## PGGHG, Protein-glucosylgalactosylhydroxylysine glucosidase, Homo sapiens

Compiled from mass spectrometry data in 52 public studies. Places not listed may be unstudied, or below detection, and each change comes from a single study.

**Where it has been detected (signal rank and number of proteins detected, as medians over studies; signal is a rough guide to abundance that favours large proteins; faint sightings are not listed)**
  lung endothelial cells — no. 1900 of 8500 (1 study)
  blood outgrowth endothelial cells — no. 2000 of 8300 (1 study)
  kidney endothelial cells — no. 2000 of 8500 (1 study)
  liver endothelial cells — no. 2200 of 8400 (1 study)
  aortic endothelial cells — no. 2400 of 8600 (1 study)
  cardiac endothelial cells — no. 2400 of 8400 (1 study)
  choroid plexus organoids — no. 2200 of 6300 (1 study)
  brain endothelial cells — no. 2600 of 8500 (1 study)
  lymphoma cell lines — no. 2700 of 9100 (1 study)
  HUVEC — no. 3400 of 8900 (2 studies, 2400 to 4400)
  chronic lymphocytic leukemia cells — no. 2100 of 3400 (2 studies, 1900 to 2400)
  umbilical vein endothelial cells — no. 3300 of 6500 (1 study)
  peripheral blood mononuclear cells — no. 3100 of 5500 (2 studies, 2300 to 3900)
  lentoid bodies — no. 4000 of 8700 (1 study)
  microglia — no. 3600 of 7200 (1 study)
  ovarian tumor — no. 3500 of 6400 (1 study)
  A549 cells (Homo sapiens with Influenza A virus) — no. 4300 of 8600 (1 study)
  endothelial colony forming cells — no. 4300 of 8300 (1 study)
  articular chondrocytes — no. 4100 of 7200 (1 study)
  naive T cells — no. 3600 of 5400 (1 study)
  Jurkat cells — no. 4400 of 7500 (3 studies, 4100 to 5000)
  breast — no. 4400 of 7300 (1 study)
  NCI-H929 cells — no. 4700 of 8500 (1 study)
  OPM-2 cells — no. 4800 of 8100 (1 study)
  PC-3 cells — no. 5300 of 9000 (1 study)
  iPSC-derived cardiomyocytes — no. 5200 of 8600 (2 studies, 4100 to 6300)
  MV4-11 cells — no. 4900 of 7400 (3 studies, 4100 to 6500)
  U2OS cells — no. 5800 of 9300 (2 studies, 4700 to 6800)
  PANC-1 cells — no. 5500 of 8500 (2 studies, 5400 to 5600)
  A-498 cells — no. 5200 of 7400 (1 study)
  lung — no. 5700 of 8800 (1 study)
  cultured cancer cells — no. 5700 of 8300 (1 study)
  LNCaP cells — no. 6100 of 8800 (1 study)

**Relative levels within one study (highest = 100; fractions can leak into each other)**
  HCC1569 cells 100, MCF7 cells 54, SK-BR-3 cells 54, HCC70 cells 53, down to BT-549 cells 27
  TALL-104 cells 100, ALL-SIL cells 93, CCRF-HSB-2 cells 93, COG-LL-355h cells 70, down to MOLT-17 cells 21
  TALL-104 cells 100, ALL-SIL cells 84, COG-LL-355h cells 68, CCRF-HSB-2 cells 68, down to NALL-1 cells 21

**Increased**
  gefitinib-resistant HCC827/GR vs parental HCC827 — human HCC827 lung adenocarcinoma cells — 2.6× (n=3)
  PHD2 and GSTP1 double knockout vs control — human HT29 colorectal cancer cells — 3.8× (n=3)
  serum starvation (0.01% FBS, 1 day) vs complete medium — proliferative early-passage human IMR90 lung fibroblasts — 1.6× (n=3)
  replicative senescence vs proliferative cells — human IMR90 lung fibroblasts — 1.7× (n=4)
  iPSC 201B7 vs parental dermal fibroblasts — human induced pluripotent stem cells 201B7 vs human dermal fibroblasts HDF1388 in culture — 1.9× (n=3)
  DOT1L inhibitor plus EZH2 inhibitor vs DMSO — human OCI-Ly18 diffuse large B cell lymphoma cells — 1.6× (n=4)
  EZH2 inhibitor vs DMSO — human OCI-Ly8 diffuse large B cell lymphoma cells — 1.6× (n=4)
  DOT1L inhibitor plus EZH2 inhibitor vs DMSO — human OCI-Ly8 diffuse large B cell lymphoma cells — 1.9× (n=4)
  5 uM brequinar (24 h) vs DMSO — human PaTu-8988T pancreatic cancer cells — 1.4× (n=3)

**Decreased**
  EBV infection (2 days) vs uninfected — primary B cells isolated from human peripheral blood and cultured — 1.9× (n=3)
  EBV infection (4 days) vs uninfected — primary B cells isolated from human peripheral blood and cultured — 2.2× (n=3)
  EBV infection (7 days) vs uninfected — primary B cells isolated from human peripheral blood and cultured — 2.2× (n=3)
  EBV infection (14 days) vs uninfected — primary B cells isolated from human peripheral blood and cultured — 2.1× (n=3)
  EBV infection (28 days) vs uninfected — primary B cells isolated from human peripheral blood and cultured — 2.6× (n=3)
  chronic heat stress 39 °C for 4 days vs 37 °C, wild type — human HEK293T cells — 2.8× (n=3)
  DMAG-17 (3 days) vs untreated — proliferative early-passage human IMR90 lung fibroblasts — 1.9× (n=3)
  day 2 vs day 0 of neuronal differentiation — H9 human embryonic stem cells differentiating into induced neurons by NGN2 induction — 1.5× (n=2)
  day 4 vs day 0 of neuronal differentiation — H9 human embryonic stem cells differentiating into induced neurons by NGN2 induction — 2× (n=2)
  day 6 vs day 0 of neuronal differentiation — H9 human embryonic stem cells differentiating into induced neurons by NGN2 induction — 3.1× (n=2)
  day 8 vs day 0 of neuronal differentiation — H9 human embryonic stem cells differentiating into induced neurons by NGN2 induction — 3.6× (n=2); this study has 2 more such comparisons
  day 7 of neuronal induction vs undifferentiated iPSCs — human iPSC-derived cells carrying doxycycline-inducible NGN2, cultured feeder-free — 1.9× (n=3)
  day 14 of neuronal induction vs undifferentiated iPSCs — human iPSC-derived cells carrying doxycycline-inducible NGN2, cultured feeder-free — quantified only in iPSC (n=3)
  day 60 vs day 5 of maturation, wild type — human iPSC-derived cardiomyocytes — 3.2× (n=3)
  day 14 of neuronal differentiation vs undifferentiated iPSCs — human KOLF2.1J iPSCs differentiated into neurons in culture — 6.5× (n=5)
  large cell neuroendocrine carcinoma vs adenocarcinoma — early-stage non-small cell lung cancer tumours — 1.3× (n=10)
  JNJ-64619178 plus indisulam (96 h) vs DMSO — human PSN1 pancreatic cancer cells — 4.3× (n=8)
  day 18 vs day 0 of neuronal induction, 3D culture — human ReNcell neural stem cells differentiated into neurons — 2.8× (n=2)
  TBXT-inhibiting DARPin D4 vs control DARPin E3_5, both with non-targeting sgRNA — human UM-Chor1 chordoma cells expressing Cas9 — 1.7× (n=3)

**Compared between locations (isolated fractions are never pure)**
  late vs early endosomes, infected without amphotericin B — Homo sapiens A549 cells — 7.2× higher (n=3)
  nucleus vs cytosol, resting cells — Homo sapiens CD4+ T cells — 3.7× lower (n=3)
  membrane/organelle fraction vs cytosol, resting cells — Homo sapiens CD4+ T cells — 2.9× lower (n=3)
  ductal organoids vs exocrine tissue — Homo sapiens — quantified only in Exocrine tissue (n=2)